**Sus scrofa DOCK11 Dedicator of cytokinesis 11**

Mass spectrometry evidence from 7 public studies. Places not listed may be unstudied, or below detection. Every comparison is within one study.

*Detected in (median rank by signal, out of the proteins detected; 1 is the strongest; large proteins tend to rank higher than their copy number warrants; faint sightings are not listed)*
- pancreatic ductal organoids	no. 1900 of 8300 (1 study)
- peripheral blood mononuclear cells	no. 1100 of 2800 (1 study)
- granulosa cells	no. 2000 of 4300 (1 study)
- lung	no. 3100 of 6100 (1 study)
- left atrium	no. 3000 of 5200 (1 study)
- lung	no. 3000 of 4600 (1 study)
- right atrium	no. 3400 of 5200 (1 study)
- caudate nucleus	no. 3500 of 5100 (1 study)